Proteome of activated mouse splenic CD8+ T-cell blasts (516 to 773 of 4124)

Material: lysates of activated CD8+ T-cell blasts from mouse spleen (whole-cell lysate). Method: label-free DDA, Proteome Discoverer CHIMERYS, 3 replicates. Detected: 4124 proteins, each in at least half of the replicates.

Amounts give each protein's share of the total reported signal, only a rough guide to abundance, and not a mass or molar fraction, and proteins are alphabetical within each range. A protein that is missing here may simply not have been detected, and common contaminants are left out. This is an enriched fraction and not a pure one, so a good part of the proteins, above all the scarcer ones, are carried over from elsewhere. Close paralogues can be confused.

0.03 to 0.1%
gene	accession	description	annotated_in
Acadl	P51174	Long-chain specific acyl-CoA dehydrogenase, mitochondrial	mitochondrion
Atp5pb	Q9CQQ7	ATP synthase peripheral stalk subunit b, mitochondrial	mitochondrion
Bzw1	Q9CQC6	eIF5-mimic protein 2	
Cnnm2	Q3TWN3	Metal transporter CNNM2	cell membrane
Csde1	Q91W50	Cold shock domain-containing protein E1	cytoplasm and stress granule
Ddx6	P54823	Probable ATP-dependent RNA helicase DDX6	cytoplasm and p-body
Dpp3	Q99KK7	Dipeptidyl peptidase 3	cytoplasm and cytosol
Eif3m	Q99JX4	Eukaryotic translation initiation factor 3 subunit M	cytoplasm
Fubp1	Q91WJ8	Far upstream element-binding protein 1	nucleus
Gspt1	Q8R050	Eukaryotic peptide chain release factor GTP-binding subunit ERF3A	
Gstp1	P19157	Glutathione S-transferase P 1	cytoplasm and mitochondrion
Pfas	Q5SUR0	Phosphoribosylformylglycinamidine synthase	cytoplasm
Ranbp2	Q9ERU9	E3 SUMO-protein ligase RanBP2	nucleus and nuclear pore complex
Rrm1	P07742	Ribonucleoside-diphosphate reductase large subunit	cytoplasm
Rtcb	Q99LF4	RNA-splicing ligase RtcB homolog	nucleus and cytoplasm

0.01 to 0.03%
gene_name	accession	description	annotated_in
Abcf2	Q99LE6	ATP-binding cassette sub-family F member 2	
Acin1	Q9JIX8	Apoptotic chromatin condensation inducer in the nucleus	nucleus and nucleoplasm
Acot7	Q91V12	Cytosolic acyl coenzyme A thioester hydrolase	cytoplasm and cytosol
Acsl4	Q9QUJ7	Long-chain-fatty-acid--CoA ligase 4	mitochondrion and peroxisome
Adh5	P28474	Alcohol dehydrogenase class-3	cytoplasm
Ak2	Q9WTP6	Adenylate kinase 2, mitochondrial	mitochondrion
Akap8	Q9DBR0	A-kinase anchor protein 8	nucleus and nucleolus
Aldh9a1	Q9JLJ2	4-trimethylaminobutyraldehyde dehydrogenase	cytoplasm and cytosol
Alyref	O08583	THO complex subunit 4	nucleus and cytoplasm
Anxa11	P97384	Annexin A11	cytoplasm and melanosome
Anxa5	P48036	Annexin A5	
Ap1b1	O35643	AP-1 complex subunit beta-1	cytoplasmic vesicle and clathrin-coated vesicle membrane
Ap2a1	P17426	AP-2 complex subunit alpha-1	cell membrane and membrane
Ap2b1	Q9DBG3	AP-2 complex subunit beta	cell membrane and membrane
Apex1	P28352	DNA repair nuclease/redox regulator APEX1	nucleus and nucleolus
Apobec3	Q99J72	DNA dC->dU-editing enzyme APOBEC-3	cytoplasm
Aprt	P08030	Adenine phosphoribosyltransferase	cytoplasm
Arcn1	Q5XJY5	Coatomer subunit delta	cytoplasm and Golgi
Asap2	Q7SIG6	Arf-GAP with SH3 domain, ANK repeat and PH domain-containing protein 2	cytoplasm and Golgi
Atp1b3	P97370	Sodium/potassium-transporting ATPase subunit beta-3	apical cell membrane and basolateral cell membrane
Atp5po	Q9DB20	ATP synthase peripheral stalk subunit OSCP, mitochondrial	mitochondrion
Baz1b	Q9Z277	Tyrosine-protein kinase BAZ1B	nucleus
Blmh	Q8R016	Bleomycin hydrolase	cytoplasm and cytoplasmic granule
Bop1	P97452	Ribosome biogenesis protein BOP1	nucleus and nucleolus
Btf3	Q64152	Transcription factor BTF3	cytoplasm and nucleus
Bub3	Q9WVA3	Mitotic checkpoint protein BUB3	nucleus and chromosome
Bzw2	Q2L4X1	eIF5-mimic protein 1	cytoplasm
C1qbp	O35658	Complement component 1 Q subcomponent-binding protein, mitochondrial	mitochondrion and nucleus
Capn1	O35350	Calpain-1 catalytic subunit	cytoplasm and cell membrane
Cars1	Q9ER72	Cysteine--tRNA ligase, cytoplasmic	cytoplasm
Casp3	P70677	Caspase-3	cytoplasm
Cdc37	Q61081	Hsp90 co-chaperone Cdc37	cytoplasm
Cdc5l	Q6A068	Cell division cycle 5-like protein	nucleus and cytoplasm
Cdk1	P11440	Cyclin-dependent kinase 1	nucleus and cytoplasm
Clic4	Q9QYB1	Chloride intracellular channel protein 4	cytoplasm and cytoskeleton
Cnbp	P53996	CCHC-type zinc finger nucleic acid binding protein	nucleus and cytoplasm
Cnn2	Q08093	Calponin-2	
Cox4i1	P19783	Cytochrome c oxidase subunit 4 isoform 1, mitochondrial	mitochondrion
Cpsf2	O35218	Cleavage and polyadenylation specificity factor subunit 2	nucleus
Csk	P41241	Tyrosine-protein kinase CSK	cytoplasm and cell membrane
Csnk2a1	Q60737	Casein kinase II subunit alpha	nucleus
Ctsd	P18242	Cathepsin D	lysosome and melanosome
Cyfip2	Q5SQX6	Cytoplasmic FMR1-interacting protein 2	cytoplasm and nucleus
Cyp51a1	Q8K0C4	Lanosterol 14-alpha demethylase	endoplasmic reticulum and microsome membrane
Dcps	Q9DAR7	m7GpppX diphosphatase	cytoplasm and nucleus
Dctn1	O08788	Dynactin subunit 1	cytoplasm and cytoskeleton
Ddx17	Q501J6	Probable ATP-dependent RNA helicase DDX17	nucleus and nucleolus
Ddx18	Q8K363	ATP-dependent RNA helicase DDX18	nucleus and nucleolus
Ddx27	Q921N6	Probable ATP-dependent RNA helicase DDX27	nucleus and nucleolus
Ddx46	Q569Z5	Probable ATP-dependent RNA helicase DDX46	nucleus and cajal body
Diaph1	O08808	Protein diaphanous homolog 1	cell membrane and cell projection
Dld	O08749	Dihydrolipoyl dehydrogenase, mitochondrial	mitochondrion and nucleus
Dnaja1	P63037	DnaJ homolog subfamily A member 1	membrane and cytoplasm
Dnaja2	Q9QYJ0	DnaJ homolog subfamily A member 2	membrane
Dnajc7	Q9QYI3	DnaJ homolog subfamily C member 7	cytoplasm and nucleus
Dnm2	P39054	Dynamin-2	cytoplasm and cytoskeleton
Dock8	Q8C147	Dedicator of cytokinesis protein 8	cytoplasm and cell membrane
Ecpas	Q6PDI5	Proteasome adapter and scaffold protein ECM29	endoplasmic reticulum and endosome
Ehd1	Q9WVK4	EH domain-containing protein 1	recycling endosome membrane and early endosome membrane
Eif3g	Q9Z1D1	Eukaryotic translation initiation factor 3 subunit G	cytoplasm and nucleus
Eif3i	Q9QZD9	Eukaryotic translation initiation factor 3 subunit I	cytoplasm
Eif4e	P63073	Eukaryotic translation initiation factor 4E	cytoplasm and p-body
Eif4g2	Q62448	Eukaryotic translation initiation factor 4 gamma 2	
Eif5	P59325	Eukaryotic translation initiation factor 5	cytoplasm
Eif5b	Q05D44	Eukaryotic translation initiation factor 5B	cytoplasm
Eif6	O55135	Eukaryotic translation initiation factor 6	cytoplasm and nucleus
Elmo1	Q8BPU7	Engulfment and cell motility protein 1	cytoplasm and cell membrane
Elob	P62869	Elongin-B	nucleus
Emb	P21995	Embigin	cell membrane and synapse
Eml4	Q3UMY5	Echinoderm microtubule-associated protein-like 4	cytoplasm and cytoskeleton
Ero1a	Q8R180	ERO1-like protein alpha	endoplasmic reticulum and Golgi
Esd	Q9R0P3	S-formylglutathione hydrolase	cytoplasm and cytoplasmic vesicle
Etfa	Q99LC5	Electron transfer flavoprotein subunit alpha, mitochondrial	mitochondrion
Etfb	Q9DCW4	Electron transfer flavoprotein subunit beta	mitochondrion
Exosc4	Q921I9	Exosome complex component RRP41	cytoplasm and nucleus
Fabp5	Q05816	Fatty acid-binding protein 5	cytoplasm and nucleus
Far1	Q922J9	Fatty acyl-CoA reductase 1	peroxisome
Farsa	Q8C0C7	Phenylalanine--tRNA ligase alpha subunit	cytoplasm
Fen1	P39749	Flap endonuclease 1	nucleus and nucleolus
Fkbp3	Q62446	Peptidyl-prolyl cis-trans isomerase FKBP3	nucleus
Fkbp5	Q64378	Peptidyl-prolyl cis-trans isomerase FKBP5	cytoplasm and nucleus
Fnbp1	Q80TY0	Formin-binding protein 1	cytoplasm and cytoskeleton
Fyn	P39688	Tyrosine-protein kinase Fyn	cytoplasm and nucleus
Galk1	Q9R0N0	Galactokinase	
Glg1	Q61543	Golgi apparatus protein 1	cell membrane and Golgi
Glrx3	Q9CQM9	Glutaredoxin-3	cytoplasm and cytosol
Gna13	P27601	Guanine nucleotide-binding protein subunit alpha-13	membrane and melanosome
Grap2	O89100	GRB2-related adaptor protein 2	nucleus and cytoplasm
Gtpbp4	Q99ME9	GTP-binding protein 4	nucleus and nucleolus
Gusb	P12265	Beta-glucuronidase	lysosome and endoplasmic reticulum
H2-Q8	P14430	H-2 class I histocompatibility antigen, Q8 alpha chain	membrane
H2az1	P0C0S6	Histone H2A.Z	nucleus and chromosome
Hadhb	Q99JY0	Trifunctional enzyme subunit beta, mitochondrial	mitochondrion and endoplasmic reticulum
Hcls1	P49710	Hematopoietic lineage cell-specific protein	mitochondrion
Hdac2	P70288	Histone deacetylase 2	nucleus and cytoplasm
Hdlbp	Q8VDJ3	Vigilin	cytoplasm and nucleus
Hint1	P70349	Adenosine 5'-monophosphoramidase HINT1	cytoplasm and nucleus
Hk1	P17710	Hexokinase-1	mitochondrion and cytoplasm
Hnrnpul1	Q8VDM6	Heterogeneous nuclear ribonucleoprotein U-like protein 1	nucleus
Hp1bp3	Q3TEA8	Heterochromatin protein 1-binding protein 3	nucleus and chromosome
Hsd17b12	O70503	Very-long-chain 3-oxoacyl-CoA reductase	endoplasmic reticulum
Hspa14	Q99M31	Heat shock 70 kDa protein 14	cytoplasm and cytosol
Hsph1	Q61699	Heat shock protein 105 kDa	cytoplasm and nucleus
Ide	Q9JHR7	Insulin-degrading enzyme	cytoplasm and cytosol
Idh3a	Q9D6R2	Isocitrate dehydrogenase [NAD] subunit alpha, mitochondrial	mitochondrion
Idi1	P58044	Isopentenyl-diphosphate Delta-isomerase 1	peroxisome
Ilf2	Q9CXY6	Interleukin enhancer-binding factor 2	nucleus and nucleolus
Ilf3	Q9Z1X4	Interleukin enhancer-binding factor 3	nucleus and nucleolus
Immt	Q8CAQ8	MICOS complex subunit Mic60	mitochondrion
Khdrbs1	Q60749	KH domain-containing, RNA-binding, signal transduction-associated protein 1	nucleus and cytoplasm
Kif23	E9Q5G3	Kinesin-like protein KIF23	nucleus and cytoplasm
Kpna3	O35344	Importin subunit alpha-4	cytoplasm and nucleus
Lap3	Q9CPY7	Cytosol aminopeptidase	cytoplasm
Larp1	Q6ZQ58	La-related protein 1	cytoplasm and cytoplasmic granule
Lck	P06240	Proto-oncogene tyrosine-protein kinase LCK	cell membrane and cytoplasm
Lcp2	Q60787	Lymphocyte cytosolic protein 2	cytoplasm
Lgals3	P16110	Galectin-3	cytoplasm and nucleus
Lig1	P37913	DNA ligase 1	nucleus
Lman2	Q9DBH5	Vesicular integral-membrane protein VIP36	Golgi
Lnpep	Q8C129	Leucyl-cystinyl aminopeptidase	cell membrane and endomembrane system
Lonp1	Q8CGK3	Lon protease homolog, mitochondrial	mitochondrion
Mad2l1	Q9Z1B5	Mitotic spindle assembly checkpoint protein MAD2A	nucleus and chromosome
Magoh	P61327	Protein mago nashi homolog	nucleus and cytoplasm
Map2k1	P31938	Dual specificity mitogen-activated protein kinase kinase 1	cytoplasm and cytoskeleton
Me2	Q99KE1	NAD-dependent malic enzyme, mitochondrial	mitochondrion
Mrpl39	Q9JKF7	Large ribosomal subunit protein mL39	mitochondrion
Mta2	Q9R190	Metastasis-associated protein MTA2	nucleus
Mtap	Q9CQ65	S-methyl-5'-thioadenosine phosphorylase	cytoplasm and nucleus
Mtrex	Q9CZU3	Exosome RNA helicase MTR4	nucleus and nucleoplasm
Myl12b	Q3THE2	Myosin regulatory light chain 12B	
Nampt	Q99KQ4	Nicotinamide phosphoribosyltransferase	nucleus and cytoplasm
Nans	Q99J77	N-acetylneuraminate-9-phosphate synthase	cytoplasm
Napa	Q9DB05	Alpha-soluble NSF attachment protein	cell membrane
Nat10	Q8K224	RNA cytidine acetyltransferase	nucleus and nucleolus
Ncapd2	Q8K2Z4	Condensin complex subunit 1	nucleus and cytoplasm
Nolc1	E9Q5C9	Nucleolar and coiled-body phosphoprotein 1	nucleus and nucleolus
Nudt21	Q9CQF3	Cleavage and polyadenylation specificity factor subunit 5	nucleus and cytoplasm
Nup153	E9Q3G8	Nuclear pore complex protein Nup153	nucleus and nuclear pore complex
Nup210	Q9QY81	Nuclear pore membrane glycoprotein 210	nucleus and nuclear pore complex
Nup93	Q8BJ71	Nuclear pore complex protein Nup93	nucleus and nuclear pore complex
Ogdh	Q60597	2-oxoglutarate dehydrogenase complex component E1	mitochondrion and nucleus
Ola1	Q9CZ30	Obg-like ATPase 1	cytoplasm and nucleus
Otub1	Q7TQI3	Ubiquitin thioesterase OTUB1	cytoplasm
Oxct1	Q9D0K2	Succinyl-CoA:3-ketoacid coenzyme A transferase 1, mitochondrial	mitochondrion
Pafah1b1	P63005	Platelet-activating factor acetylhydrolase IB subunit beta	cytoplasm and cytoskeleton
Parp1	P11103	Poly [ADP-ribose] polymerase 1	chromosome and nucleus
Pdcd11	Q6NS46	Protein RRP5 homolog	nucleus and nucleolus
Pds5a	Q6A026	Sister chromatid cohesion protein PDS5 homolog A	nucleus
Pfkl	P12382	ATP-dependent 6-phosphofructokinase, liver type	cytoplasm
Pgm1	Q9D0F9	Phosphoglucomutase-1	cytoplasm
Pola2	P33611	DNA polymerase alpha subunit B	nucleus
Pold1	P52431	DNA polymerase delta catalytic subunit	nucleus
Ppp2cb	P62715	Serine/threonine-protein phosphatase 2A catalytic subunit beta isoform	cytoplasm and nucleus
Prmt5	Q8CIG8	Protein arginine N-methyltransferase 5	cytoplasm and nucleus
Prpf4	Q9DAW6	U4/U6 small nuclear ribonucleoprotein Prp4	nucleus
Prpf6	Q91YR7	Pre-mRNA-processing factor 6	nucleus and nucleoplasm
Prr11	Q8BHE0	Proline-rich protein 11	cytoplasm
Psip1	Q99JF8	PC4 and SFRS1-interacting protein	nucleus
Psma2	P49722	Proteasome subunit alpha type-2	cytoplasm and nucleus
Psmb4	P99026	Proteasome subunit beta type-4	cytoplasm and nucleus
Psmc4	P54775	26S proteasome regulatory subunit 6B	cytoplasm and nucleus
Psmd12	Q9D8W5	26S proteasome non-ATPase regulatory subunit 12	
Psmd7	P26516	26S proteasome non-ATPase regulatory subunit 7	
Psmd8	Q9CX56	26S proteasome non-ATPase regulatory subunit 8	
Psme3	P61290	Proteasome activator complex subunit 3	nucleus and cytoplasm
Puf60	Q3UEB3	Poly(U)-binding-splicing factor PUF60	nucleus
Pygb	Q8CI94	Glycogen phosphorylase, brain form	
Qars1	Q8BML9	Glutamine--tRNA ligase	cytoplasm and cytosol
Rab11b	P46638	Ras-related protein Rab-11B	recycling endosome membrane and cytoplasmic vesicle
Rab14	Q91V41	Ras-related protein Rab-14	recycling endosome and early endosome membrane
Rab2a	P53994	Ras-related protein Rab-2A	endoplasmic reticulum and melanosome
Rab5c	P35278	Ras-related protein Rab-5C	cell membrane and early endosome membrane
Rab8a	P55258	Ras-related protein Rab-8A	cell membrane and Golgi
Ranbp1	P34022	Ran-specific GTPase-activating protein	
Rap1b	Q99JI6	Ras-related protein Rap-1b	cell membrane and cytoplasm
Rasal3	Q8C2K5	RAS protein activator like-3	cytoplasm and cell cortex
Rbbp4	Q60972	Histone-binding protein RBBP4	nucleus and chromosome
Rbm34	Q8C5L7	RNA-binding protein 34	nucleus and nucleolus
Rcc1	Q8VE37	Regulator of chromosome condensation	nucleus and chromosome
Rdx	P26043	Radixin	cell membrane and cytoplasm
Rhog	P84096	Rho-related GTP-binding protein RhoG	cell membrane
Riox2	Q8CD15	Ribosomal oxygenase 2	nucleus and nucleolus
Rnh1	Q91VI7	Ribonuclease inhibitor	cytoplasm and nucleus
Rpa1	Q8VEE4	Replication protein A 70 kDa DNA-binding subunit	nucleus and pml body
Rpl29	P47915	Large ribosomal subunit protein eL29	cytoplasm
Rps27	Q6ZWU9	Small ribosomal subunit protein eS27	cytoplasm and nucleus
Rps6ka3	P18654	Ribosomal protein S6 kinase alpha-3	nucleus and cytoplasm
Rrm2	P11157	Ribonucleoside-diphosphate reductase subunit M2	cytoplasm and nucleus
Sf3b2	Q3UJB0	Splicing factor 3B subunit 2	nucleus
Sh3kbp1	Q8R550	SH3 domain-containing kinase-binding protein 1	cytoplasm and cytoskeleton
Shmt1	P50431	Serine hydroxymethyltransferase, cytosolic	cytoplasm
Slc25a12	Q8BH59	Electrogenic aspartate/glutamate antiporter SLC25A12, mitochondrial	mitochondrion
Smarcc1	P97496	SWI/SNF complex subunit SMARCC1	nucleus and cytoplasm
Smc1a	Q9CU62	Structural maintenance of chromosomes protein 1A	nucleus and chromosome
Smc3	Q9CW03	Structural maintenance of chromosomes protein 3	nucleus and chromosome
Snrnp70	Q62376	U1 small nuclear ribonucleoprotein 70 kDa	nucleus and nucleoplasm
Snrpa	Q62189	U1 small nuclear ribonucleoprotein A	nucleus
Snrpa1	P57784	U2 small nuclear ribonucleoprotein A'	nucleus
Snu13	Q9D0T1	NHP2-like protein 1	nucleus and nucleolus
Srrt	Q99MR6	Serrate RNA effector molecule homolog	nucleus and nucleoplasm
Srsf3	P84104	Serine/arginine-rich splicing factor 3	nucleus and cytoplasm
Srsf5	O35326	Serine/arginine-rich splicing factor 5	nucleus
St13	Q99L47	Hsc70-interacting protein	cytoplasm
Sugt1	Q9CX34	Protein SGT1 homolog	cytoplasm and nucleus
Sun2	Q8BJS4	SUN domain-containing protein 2	nucleus and endosome membrane
Supt5h	O55201	Transcription elongation factor SPT5	nucleus
Tap2	P36371	Antigen peptide transporter 2	endoplasmic reticulum
Tbl3	Q8C4J7	Transducin beta-like protein 3	nucleus and nucleolus
Thoc1	Q8R3N6	THO complex subunit 1	nucleus and nucleoplasm
Thumpd1	Q99J36	THUMP domain-containing protein 1	
Tmed10	Q9D1D4	Transmembrane emp24 domain-containing protein 10	endoplasmic reticulum and Golgi
Tmem185b	Q8R3R5	Transmembrane protein 185B	membrane
Tpm4	Q6IRU2	Tropomyosin alpha-4 chain	cytoplasm and cytoskeleton
Tra2b	P62996	Transformer-2 protein homolog beta	nucleus
Tuba1a	P68369	Tubulin alpha-1A chain	cytoplasm and cytoskeleton
Tufm	Q8BFR5	Elongation factor Tu, mitochondrial	mitochondrion
Twf2	Q9Z0P5	Twinfilin-2	cytoplasm and cytoskeleton
Txnl1	Q8CDN6	Thioredoxin-like protein 1	cytoplasm and nucleus
Txnrd1	Q9JMH6	Thioredoxin reductase 1, cytoplasmic	cytoplasm
Uba2	Q9Z1F9	SUMO-activating enzyme subunit 2	cytoplasm and nucleus
Ube2d3	P61079	Ubiquitin-conjugating enzyme E2 D3	cell membrane and endosome membrane
Ube2i	P63280	SUMO-conjugating enzyme UBC9	nucleus and cytoplasm
Ube2l3	P68037	Ubiquitin-conjugating enzyme E2 L3	nucleus and cytoplasm
Ube2v2	Q9D2M8	Ubiquitin-conjugating enzyme E2 variant 2	
Ubtf	P25976	Nucleolar transcription factor 1	nucleus and nucleolus
Uchl5	Q9WUP7	Ubiquitin carboxyl-terminal hydrolase isozyme L5	cytoplasm and nucleus
Uggt1	Q6P5E4	UDP-glucose:glycoprotein glucosyltransferase 1	endoplasmic reticulum
Uhrf1	Q8VDF2	E3 ubiquitin-protein ligase UHRF1	nucleus
Uqcrc1	Q9CZ13	Cytochrome b-c1 complex subunit 1, mitochondrial	mitochondrion
Usp14	Q9JMA1	Ubiquitin carboxyl-terminal hydrolase 14	cytoplasm and cell membrane
Usp5	P56399	Ubiquitin carboxyl-terminal hydrolase 5	cytoplasm and stress granule
Vasp	P70460	Vasodilator-stimulated phosphoprotein	cytoplasm and cytoskeleton
Vav1	P27870	Proto-oncogene vav	
Vdac3	Q60931	Non-selective voltage-gated ion channel VDAC3	mitochondrion and membrane
Vps35	Q9EQH3	Vacuolar protein sorting-associated protein 35	cytoplasm and membrane
Wars1	P32921	Tryptophan--tRNA ligase, cytoplasmic	cytoplasm
Wdr12	Q9JJA4	Ribosome biogenesis protein WDR12	nucleus and nucleolus
Wdr43	Q6ZQL4	WD repeat-containing protein 43	nucleus and nucleolus
Xpo5	Q924C1	Exportin-5	nucleus and cytoplasm
Xrn2	Q9DBR1	5'-3' exoribonuclease 2	nucleus and nucleolus
Ybx1	P62960	Y-box-binding protein 1	cytoplasm and nucleus
Ywhag	P61982	14-3-3 protein gamma	cytoplasm and cytosol
Zap70	P43404	Tyrosine-protein kinase ZAP-70	cytoplasm and cell membrane